Title: Metabolites identified by spectral library matching in pooled tissues of Aconitum carmichaelii

Aconitum carmichaelii is a monkshood whose processed roots are used in traditional Chinese medicine and are best known for toxic diterpenoid alkaloids such as aconitine. Extracts from several tissues of the plant were analysed by liquid chromatography with tandem mass spectrometry, and compounds were named by matching their fragment spectra against reference libraries. The tissues are pooled here, so the list describes the plant as a whole rather than any one organ.

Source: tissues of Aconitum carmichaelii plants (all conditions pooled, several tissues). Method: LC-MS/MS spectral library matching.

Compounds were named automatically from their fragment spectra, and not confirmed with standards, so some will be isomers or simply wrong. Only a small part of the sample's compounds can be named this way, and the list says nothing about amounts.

  2-Isopropylmalic acid
  3-O-Feruloylquinic acid
  4-Oxododecanedioic acid
  Adenine
  Azelaic acid
  Caftaric acid
  CAR 2:0
  Choline
  Citramalic acid
  Coumaroylagmatine
  Cryptochlorogenic acid
  Dehydroascorbic acid
  Eucomic acid
  Feruloyl malate
  Feruloylagmatine
  Guanosine
  Higenamine
  Jasmonic acid
  Loliolide
  N-Acetylphenylalanine
  N-Acetyltryptophan
  Pantothenic acid
  Phenylalanine
  Quinic acid
  Reticuline
  Riboflavin
  Sebacic acid
  Sinapic acid
  Syringic acid
  Tartaric acid
  Tryptophan
  Vicenin 2

Many of the named compounds are hydroxycinnamic acid conjugates, including feruloyl- and caffeoylquinic acids, feruloyl malate, and the amine conjugates feruloylagmatine and coumaroylagmatine. Alkaloids matched include the benzylisoquinolines higenamine, a known cardioactive constituent of Aconitum, and reticuline.